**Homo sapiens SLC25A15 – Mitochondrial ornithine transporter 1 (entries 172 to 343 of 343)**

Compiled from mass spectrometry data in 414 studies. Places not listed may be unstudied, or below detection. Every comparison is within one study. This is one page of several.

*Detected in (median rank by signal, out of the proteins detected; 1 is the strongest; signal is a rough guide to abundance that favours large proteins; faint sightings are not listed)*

DU145 cells  no. 3700 of 6200 (2 studies, 3300 to 4100)
BLM cells  no. 4100 of 7700 (1 study)
MDA-MB-231 cells  no. 3900 of 7000 (9 studies, middle half 3700 to 4500)
A549 cells  no. 4100 of 7400 (14 studies, middle half 3900 to 4600)
NCI-H660 cells  no. 4600 of 9500 (1 study)
iPSC-derived cardiomyocytes  no. 4300 of 8500 (2 studies, 2800 to 5900)
T-REx-293 cells  no. 4000 of 7100 (2 studies, 3100 to 4800)
OE33 cells  no. 3500 of 5500 (1 study)
OECM-1 cells  no. 3900 of 6700 (1 study)
enteroids  no. 3800 of 6300 (1 study)
lung  no. 4500 of 8800 (1 study)
HMy2.C1R cells  no. 4200 of 7700 (1 study)
HEK293 cells  no. 4100 of 7300 (21 studies, middle half 3200 to 4800)
K562 cells  no. 4100 of 7300 (5 studies, 3600 to 5000)
U1 cells (Homo sapiens with Human immunodeficiency virus 1)  no. 3900 of 6400 (1 study)
MelJuSo cells  no. 4000 of 6700 (1 study)
K029A cells  no. 4000 of 6600 (1 study)
Mast97 cells  no. 4600 of 8700 (1 study)
PC-3 cells  no. 4300 of 7600 (3 studies, 3900 to 5100)
SK-MEL-2 cells  no. 4500 of 8000 (1 study)
testis  no. 3800 of 5700 (1 study)
SIG-M5 cells  no. 3800 of 5800 (1 study)
mesangial cells  no. 4200 of 6800 (1 study)
MOLM-13 cells  no. 3800 of 5800 (3 studies, 1900 to 4100)
HL-60 cells  no. 3900 of 5900 (1 study)
MDA-MB-468 cells  no. 5300 of 11000 (1 study)
skin organoid epidermis  no. 4300 of 7100 (1 study)
liver sinusoidal endothelial cells  no. 4200 of 6800 (1 study)
SK-MEL-28 cells  no. 5300 of 11000 (1 study)
articular chondrocytes  no. 4300 of 7200 (1 study)
fibroblasts  no. 4300 of 7200 (2 studies, 4200 to 4400)
HEL92.1.7 cells  no. 3900 of 5800 (1 study)
embryonic stem cells  no. 4700 of 8100 (4 studies, 4200 to 5700)
TEX cells  no. 4300 of 6800 (1 study)
DKFZ-BT40 cells  no. 3900 of 5600 (1 study)
T47D cells  no. 4400 of 6900 (1 study)
endothelial colony forming cells  no. 4800 of 8300 (1 study)
foreskin fibroblasts  no. 4500 of 7200 (1 study)
H460 cells  no. 4300 of 6500 (1 study)
SaOS-2 cells  no. 4400 of 7000 (1 study)
cervical squamous cell carcinoma cells  no. 4200 of 6300 (1 study)
QBI-293 cells  no. 4400 of 7000 (1 study)
induced pluripotent stem cells  no. 4700 of 7800 (8 studies, middle half 4000 to 5000)
trophectoderm-like cells  no. 5000 of 8600 (1 study)
NCI-H1975 cells  no. 4800 of 7900 (1 study)
kidney tubular epithelial cells  no. 5100 of 9200 (1 study)
cortical organoids  no. 4200 of 6100 (1 study)
Ramos cells  no. 4400 of 6600 (1 study)
AML cells  no. 4300 of 6300 (2 studies, 4100 to 4500)
medulloblastoma  no. 4600 of 7200 (1 study)
colon goblet cells  no. 4500 of 6800 (1 study)
cardiac organoids  no. 4400 of 6600 (1 study)
fibroblasts (Homo sapiens with Human betaherpesvirus 5)  no. 4600 of 6900 (1 study)
BT-20 cells  no. 5000 of 8100 (1 study)
H441 cells  no. 5000 of 7700 (2 studies, 4400 to 5500)
COR-L24 cells  no. 5200 of 8500 (1 study)
JJN-3 cells  no. 5200 of 8400 (1 study)
AsPC-1 cells  no. 4700 of 6700 (1 study)
renal proximal tubular epithelial cells  no. 5000 of 7500 (1 study)
DAOY cells  no. 4900 of 7000 (1 study)
NCI-H929 cells  no. 5400 of 8500 (1 study)
urothelial cells (Homo sapiens with BK polyomavirus)  no. 5100 of 7500 (1 study)
renal proximal tubular epithelial cells (Homo sapiens with BK polyomavirus)  no. 5100 of 7500 (1 study)
urothelial cells  no. 5100 of 7500 (1 study)
THP-1 macrophages (Homo sapiens with Vaccinia virus)  no. 5000 of 7200 (1 study)
valve interstitial cells  no. 5200 of 7600 (1 study)
ovarian tumor  no. 5700 of 8900 (1 study)
colon organoids  no. 5300 of 7500 (1 study)
prefrontal cortex  no. 5600 of 8500 (1 study)
PANC-1 cells  no. 5500 of 8200 (2 studies, 5400 to 5600)
iPSC-derived neural cells  no. 5600 of 8300 (1 study)
LPS141 cells  no. 5700 of 8200 (1 study)
Jurkat cells  no. 5700 of 8300 (2 studies, 5100 to 6400)
OPM-2 cells  no. 5700 of 8100 (1 study)

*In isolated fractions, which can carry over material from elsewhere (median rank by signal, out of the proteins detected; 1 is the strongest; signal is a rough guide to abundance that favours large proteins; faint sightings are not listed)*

SH-SY5Y cells, mitochondria  no. 420 of 3000 (1 study)
HCT116 cells, mitochondria  no. 460 of 2700 (1 study)
lung adenocarcinoma cell lines, membranes  no. 420 of 2200 (1 study)
liver, low-speed pellet  no. 550 of 3600 (1 study)
liver, microsomes  no. 620 of 3800 (1 study)
MOLM-13 cells, mitochondria  no. 510 of 2100 (1 study)
Caco-2 cells, membranes  no. 620 of 2600 (1 study)
SK-N-AS cells, plasma membrane  no. 850 of 4400 (1 study)
HEK293T cells, mitochondria  no. 710 of 2700 (1 study)
HEK293 cells, mitochondria  no. 1000 of 5600 (4 studies, 400 to 1500)
Kelly cells, plasma membrane  no. 950 of 3400 (1 study)
SHEP21N cells, membranes  no. 940 of 3200 (1 study)
AMO-1 cells, cell surface  no. 970 of 3300 (1 study)

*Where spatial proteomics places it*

mitochondrion  U2OS cells, NCI-H1568 cells, NCI-H1975 cells, NCI-H2009 cells, NCI-H727 cells, Flp-In 293 cells, HEK293 cells, THP-1 cells, A549 cells
mitochondrial membrane  HCC827 cells, MCF7 cells, NCI-H322 cells, U251 cells

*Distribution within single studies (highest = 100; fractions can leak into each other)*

autonomic ganglia cancer cell lines 100, biliary tract cancer cell lines 94, stomach cancer cell lines 83, endometrium cancer cell lines 78, down to haematopoietic and lymphoid cancer cell lines 49
HCC2157 cells 100, HCC1599 cells 63, BT-549 cells 62, MDA-MB-453 cells 59, down to HCC1937 cells 36
hepatocytes 100, Kupffer cells 9, liver sinusoidal endothelial cells 1, hepatic stellate cells 1
ML-2 cells 100, ME-1 cells 77, SET-2 cells 76, SKM-1 cells 62, down to MM6 cells 6
A375 cells 100, RPMI-7951 cells 66, G-361 cells 54, SH-4 cells 54, down to SK-MEL-1 cells 37
LC4-1 cells 100, 697 cells 67, TANOUE cells 62, Kasumi-2 cells 59, down to COG-LL-332h cells 16
KYSE-270 cells 100, TT cells 84, SU.86.86 cells 78, COR-L24 cells 25
Caco-2 cells membranes 100, SK-BR-3 cells membranes 47, PNT2 cells membranes 34
SK-N-AS cells 100, HEK293T cells 38, CAL-33 cells 37, Jurkat cells 16
PLC/PRF/5 cells 100, HepG2 cells 39, Huh7 cells 22, HuH-6 cells 18, down to HLF cells 7
NCI-H2030 cells 100, MCF7 cells 88, SK-MEL-147 cells 87, BLM cells 53, down to LPS141 cells 24
SW1990 cells 100, PANC-1 cells 33, AsPC-1 cells 28, MIA PaCa-2 cells 17, down to HPAC cells 9
LNCaP cells 100, MCF7 cells 73, HepG2 cells 65, A549 cells 24, down to Jurkat cells 2
PLC/PRF/5 cells 100, HepG2 cells 39, Huh7 cells 22, Huh-6 cells 19, down to PH5CM-LTb1 cells 7
NOMO-1 cells 100, MOLM-16 cells 56, K562 cells 15
fractions of MDA-MB-231 cells: motile vesicles 100, blebbisomes 99, large extracellular vesicles 40

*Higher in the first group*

primary B cells isolated from human peripheral blood and cultured | EBV infection (4 days) vs uninfected | 1.5x (n=3)
primary B cells isolated from human peripheral blood and cultured | EBV infection (7 days) vs uninfected | 1.5x (n=3)
extracellular vesicles isolated from the interstitium of human colon tissue | colon tumour vs non-tumour mucosa | 1.9x (n=10)
10-week cortical organoids differentiated from human induced pluripotent stem cells vs human induced pluripotent stem cells (UCLiOO017-A-1 line) | cortical organoids (IDMA medium) vs undifferentiated iPSCs | 2.4x (n=3)
10-week cortical organoids differentiated from human induced pluripotent stem cells vs human induced pluripotent stem cells (UCLiOO017-A-1 line) | cortical organoids (BrainPhys medium) vs undifferentiated iPSCs | 2.2x (n=3)
adipocytes differentiated in culture from stromal vascular fraction cells of human subcutaneous adipose tissue | rosiglitazone vs solvent control | 2.2x (n=7)
human hematopoietic stem cells cultured ex vivo | day 11 vs day 7 of culture | quantified only in Day 11 (n=4)
human induced pluripotent stem cells undergoing hepatogenic differentiation | day 20 of HC3X differentiation vs day 0 undifferentiated | 6.9x (n=4)
3D spheroids of primary human hepatocytes | serum-free substitute vs fetal bovine serum at seeding, 1 week culture | 1.5x (n=4)
human hiPSC-derived Ngn2-induced neurons vs human hiPSCs | Ngn2-induced neurons (18 days) vs hiPSCs | 2.3x (n=2)
H9 human embryonic stem cells differentiating into induced neurons by NGN2 induction | day 4 vs day 0 of neuronal differentiation | 1.7x (n=2)
H9 human embryonic stem cells differentiating into induced neurons by NGN2 induction | day 6 vs day 0 of neuronal differentiation | 1.8x (n=2)
H9 human embryonic stem cells differentiating into induced neurons by NGN2 induction | day 8 vs day 0 of neuronal differentiation | 1.5x (n=2)
H9 human embryonic stem cells differentiating into induced neurons by NGN2 induction | day 10 vs day 0 of neuronal differentiation | 1.6x (n=2)
H9 human embryonic stem cells differentiating into induced neurons by NGN2 induction | day 12 vs day 0 of neuronal differentiation | 1.7x (n=2)
human Ff-I01 iPSCs differentiated into hepatocyte-like cells in 2D culture | day 9 of differentiation vs day 0 iPSCs | 1.4x (n=3)
human Ff-I01 iPSCs differentiated into hepatocyte-like cells in 2D culture | day 11 of differentiation vs day 0 iPSCs | 2x (n=3)
human Ff-I01 iPSCs differentiated into hepatocyte-like cells in 2D culture | day 13 of differentiation vs day 0 iPSCs | 2.9x (n=3)
human Ff-I01 iPSCs differentiated into hepatocyte-like cells in 2D culture | day 17 of differentiation vs day 0 iPSCs | 5.7x (n=2)
human Ff-I01 iPSCs differentiated into hepatocyte-like cells in 2D culture | day 21 of differentiation vs day 0 iPSCs | 4.5x (n=3)
human jejunal enteroids derived from adult stem cells | basal-out suspension culture vs Matrigel culture, both in differentiation medium for 6 days | 2.8x (n=4)
human jejunal enteroids derived from adult stem cells | apical-out suspension culture vs Matrigel culture, both in differentiation medium for 6 days | 6.5x (n=4)
human K562 cells with SNORD127 gene inactivated | PMA vs untreated, in SNORD127-inactivated cells | 1.8x (n=3)
human K562 chronic myeloid leukemia cells and their imatinib-resistant derivative ImR | imatinib-resistant ImR vs parental K562, both drug-free | 1.9x (n=4)
fresh-frozen tumour tissue from patients with liver or bile duct cancers | hepatocellular carcinoma vs intrahepatic cholangiocarcinoma on normal liver | 11x (n=6)
human LNCaP prostate cancer cells vs human RWPE-1 benign prostate epithelial cells | LNCaP prostate cancer cells vs benign RWPE-1 cells, both in MEM | 2.2x (n=3)
human LNCaP cells | compound T (48 h) vs DMSO | 1.9x (n=3)
human OE33 oesophageal adenocarcinoma cells | radioresistant OE33R vs parental radiosensitive OE33P | 1.9x (n=4)
human PaTu-8988T pancreatic cancer cells | 5 uM brequinar (24 h) vs DMSO | 1.5x (n=3)
human SH-SY5Y neuroblastoma cells | retinoic acid in 10% FBS for 6 days vs undifferentiated | 1.6x (n=3)
human SK-ES-1 Ewing sarcoma cells with doxycycline-inducible EWSR1-FLI1 shRNA | doxycycline-induced EWSR1-FLI1 knockdown vs untreated | 1.7x (n=3)
PMA-differentiated human THP-1 macrophages | MVA infection (12 h) vs mock-infected (12 h) | 1.6x (n=2)
PMA-differentiated human THP-1 macrophages | MVA infection with cytosine arabinoside (12 h) vs mock-infected (12 h) | 1.4x (n=2)
human WaGa Merkel cell carcinoma cells | TA shRNA knockdown vs wild type (10 days) | 1.5x (n=3)

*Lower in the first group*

microdissected parenchymal regions of pancreas from pancreatic ductal adenocarcinoma patients | neoplastic parenchyma vs histologically healthy acinar parenchyma | 2.6x (n=9)
patient-derived GNS166 glioma stem cells cultured as adherent neural stem cell cultures | 5 µM FRB44 vs untreated | 1.6x (n=4)
human HEK293 Flp-In T-REx cells | ATP5MG-tFT expression vs no fusion protein | 1.7x (n=4)
human HT-29 colorectal adenocarcinoma cells | 25 µM mitragynine (24 h) vs DMSO vehicle | 1.8x (n=5)
human HT-29 colorectal adenocarcinoma cells | 50 µM mitragynine (24 h) vs DMSO vehicle | 1.5x (n=5)
liver tissue from patients with hepatocellular carcinoma | hepatocellular carcinoma tumor vs adjacent non-tumor tissue | 4.1x (n=124)
liver tissue of hepatocellular carcinoma patients | hepatocellular carcinoma tumor vs matched adjacent non-tumor tissue | 4.6x (n=8)
formalin-fixed paraffin-embedded liver tissue from patients with hepatocellular carcinoma | lymphocyte-rich hepatocellular carcinoma vs adjacent normal tissue | 2.5x (n=13)
immune cell-depleted cell pellets (tumor, hepatocyte and stromal cells) from liver tissue of patients with hepatocellular carcinoma | hepatocellular carcinoma tumor vs adjacent non-tumorous liver | 1.8x (n=29)
RIPA-soluble protein fraction of human liver tissue | severe alcohol-related hepatitis vs healthy liver | 1.6x (n=11)
membrane proteins from human lung adenocarcinoma cell lines | CL1-5 cell line vs CL1-0 cell line | 2.8x (n=3)
human MDA-MB-231 triple-negative breast cancer cells | radioresistant vs parental (radiosensitive) | 1.5x (n=3)
mitochondria isolated from COX4I1-knockout human MOLM-13 leukemia cells | wild-type COX4I1 cDNA vs empty vector | 1.5x (n=3)
human PC3 prostate cancer cells vs human RWPE-1 benign prostate epithelial cells | PC3 prostate cancer cells vs benign RWPE-1 cells, both in MEM | 1.8x (n=3)
human SH-SY5Y neuroblastoma cells | differentiated vs undifferentiated, wild type | 1.6x (n=3)
human SUM159 breast cancer cells | MZ1-resistant vs parental | 5.3x (n=4)

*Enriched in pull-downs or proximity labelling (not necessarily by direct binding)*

anti-p62 immunoprecipitates from human A549 cells vs IgG control immunoprecipitates from human A549 cells | p62 pull-down vs IgG control, untreated cells | 5.7x (n=4)
streptavidin pull-downs of mitochondrial fractions from human cultured cells expressing TurboID (BF) fusions | NDUFA9 pull-down vs mitochondrial-targeted control, empty vector, DMSO | 4.7x (n=3)
tagged-bait pull-downs from human Flp-In T-REx 293 cells | ADAR1 p110 EAA mutant bait vs GFP control bait, no interferon | quantified only in p110 EAA untreated (n=3)
tagged-bait pull-downs from human Flp-In T-REx 293 cells | ADAR1 p150 EAA mutant bait vs GFP control bait, no interferon | quantified only in p150 EAA untreated (n=3)
anti-FLAG pull-downs from human HaCaT keratinocytes expressing FLAG-tagged dengue virus envelope protein | wild-type envelope pull-down vs control pull-down | 3.7x (n=3)
anti-FLAG pull-downs from human HaCaT keratinocytes expressing FLAG-tagged dengue virus envelope protein | E273T envelope pull-down vs control pull-down | 5.4x (n=3)
anti-His pull-downs from human HEK293T Flp-In T-REx cells after DSP cross-linking and digitonin lysis | AFG3L2-His pull-down vs cells without His-tagged bait | 9.4x (n=4)
anti-His pull-downs from human HEK293T Flp-In T-REx cells after DSP cross-linking and digitonin lysis | AFG3L2 E408Q-His pull-down vs cells without His-tagged bait | 5.6x (n=4)
anti-FLAG pull-downs from human Huh7 cells | ATG7(2) pull-down vs empty vector pull-down | 3.1x (n=3)
anti-FLAG pull-downs from human Huh7 cells | ATG7(2) pull-down vs uninduced control pull-down | 2.8x (n=3)
biotin-azide Neutravidin pull-downs of photo-crosslinked probe-labelled proteins from human SJSA-1 cells | OP-1 probe (10 µM) vs null probe (20 µM) | quantified only in OP-1 probe (n=4)

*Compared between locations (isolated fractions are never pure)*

Homo sapiens CD4+ T cells | membrane/organelle fraction vs cytosol, resting cells | 5.8x higher (n=3)
Homo sapiens | hepatic stellate cells vs hepatocytes | 180x lower (n=3)
Homo sapiens | HepG2 cells vs PH5CH hepatocytes | 3.4x higher (n=3)
Homo sapiens | liver sinusoidal endothelial cells vs hepatocytes | 91x lower (n=3)
extracellular vesicles from human MDA-MB-231 breast cancer cells | MoVes vs small EVs | quantified only in MoVes (n=3)
Homo sapiens | islets vs exocrine tissue, non-pregnant | 1.9x lower (n=6)